Proximity-labelling partners of gamma2-COP versus an Ago2 control in mouse P19 cells

Mouse P19 embryonal carcinoma cells lacking endogenous gamma2-COP were rescued with gamma2-COP fused to the compact biotin ligase ultraID. Gamma2-COP is a paralogue of gamma1-COP and an alternative subunit of coatomer, the coat of COPI transport vesicles at the Golgi. Proteins biotinylated during 4 h of labelling were isolated on streptavidin beads and compared with pull-downs from cells expressing ultraID fused to the unrelated control protein Ago2.

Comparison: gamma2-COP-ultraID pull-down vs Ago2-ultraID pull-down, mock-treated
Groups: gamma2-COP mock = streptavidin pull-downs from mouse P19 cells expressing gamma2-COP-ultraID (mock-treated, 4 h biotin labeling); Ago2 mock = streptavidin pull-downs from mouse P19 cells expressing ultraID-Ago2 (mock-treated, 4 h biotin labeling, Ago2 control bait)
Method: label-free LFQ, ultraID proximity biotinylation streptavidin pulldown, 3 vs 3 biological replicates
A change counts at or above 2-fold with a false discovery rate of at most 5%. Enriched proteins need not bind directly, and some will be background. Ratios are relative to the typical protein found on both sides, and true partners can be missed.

Of 117 proteins tested, 43 were enriched.

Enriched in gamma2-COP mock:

| gene | description | factor |
| --- | --- | --- |
| Copb2 | Coatomer subunit beta' | 220x |
| Rcc2 | Protein RCC2 | 19x |
| Ldha | L-lactate dehydrogenase A chain | 5.5x |
| Isyna1 | Inositol-3-phosphate synthase 1 | 4.1x |
| Vdac2 | Non-selective voltage-gated ion channel VDAC2 | 3.7x |
| Pkm | Pyruvate kinase PKM | 3.6x |
| Eno1 | Alpha-enolase | 3.5x |
| Prdx1 | Peroxiredoxin-1 | 3.3x |
| Ran | GTP-binding nuclear protein Ran | 2.9x |
| Tubb5 | Tubulin beta-5 chain | 2.7x |
| Pgk1 | Phosphoglycerate kinase 1 | 2.6x |
| Eef1a1/Eef1a2 | Elongation factor 1-alpha 1 | 2.5x |
| Gapdh | Glyceraldehyde-3-phosphate dehydrogenase | 2.5x |
| Actg1 | Gamma actin-like protein | 2.4x |
| Eef2 | Elongation factor 2 | 2.2x |
| Ahnak | AHNAK nucleoprotein | 2.1x |

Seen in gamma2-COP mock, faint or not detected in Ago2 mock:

| symbol | description | replicates detected |
| --- | --- | --- |
| Copa | Coatomer subunit alpha | 3/3 |
| Copb1 | Coatomer subunit beta | 3/3 |
| Golgb1 | Golgin B1 | 3/3 |
| Copg2 | Coatomer subunit gamma-2 | 3/3 |
| Arcn1 | Coatomer subunit delta | 3/3 |
| Copz1 | Coatomer subunit zeta-1 | 3/3 |
| Rps28 | Small ribosomal subunit protein eS28 | 3/3 |
| Arfgap2 | ADP-ribosylation factor GTPase-activating protein 2 | 3/3 |
| Emd | Emerin | 3/3 |
| Scyl1 | N-terminal kinase-like protein | 3/3 |
| Ppp2r2a/Ppp2r2d | Serine/threonine-protein phosphatase 2A 55 kDa regulatory subunit B alpha isoform | 3/3 |
| Tpi1 | Triosephosphate isomerase | 3/3 |
| Gosr1 | Golgi SNAP receptor complex member 1 | 3/3 |
| Txn | Thioredoxin | 3/3 |
| Rpl12 | Large ribosomal subunit protein uL11 | 3/3 |
| Dstn | Destrin | 3/3 |
| Gcc1 | GRIP and coiled-coil domain-containing protein 1 | 3/3 |
| Tomm40 | Mitochondrial import receptor subunit TOM40 homolog | 3/3 |
| Arfgap1 | ADP-ribosylation factor GTPase-activating protein 1 | 3/3 |
| Hspb1 | Heat shock protein beta-1 | 3/3 |
| Scyl3 | Protein-associating with the carboxyl-terminal domain of ezrin | 3/3 |
| Stx5 | Syntaxin-5 | 3/3 |
| Cct3 | T-complex protein 1 subunit gamma | 3/3 |
| Tmf1 | TATA element modulatory factor | 3/3 |
| Rab3gap2 | Rab3 GTPase-activating protein non-catalytic subunit | 3/3 |
| Gcc2 | GRIP and coiled-coil domain-containing protein 2 | 3/3 |
| Scfd1 | Sec1 family domain-containing protein 1 | 3/3 |

Coatomer subunits (Copa, Copb1, Copb2, Arcn1, Copz1), the golgin Golgb1, ArfGAP2, Scyl1, and the Golgi SNARE machinery components Gosr1 and Scfd1 are found only or mainly with gamma2-COP. Abundant cytosolic proteins such as most glycolytic enzymes and elongation factors show smaller enrichments that may partly be bait-dependent background.